Sus scrofa XP_013834053.1, UDP-glucose 6-dehydrogenase

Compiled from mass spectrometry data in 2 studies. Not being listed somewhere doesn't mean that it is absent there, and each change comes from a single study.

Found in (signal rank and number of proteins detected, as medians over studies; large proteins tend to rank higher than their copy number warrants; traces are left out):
muscle satellite cells  rank 420 of 2700 (1 study)
skeletal muscle  rank 880 of 2100 (1 study)
skeletal muscle (upper arm)  rank 1000 of 1600 (1 study)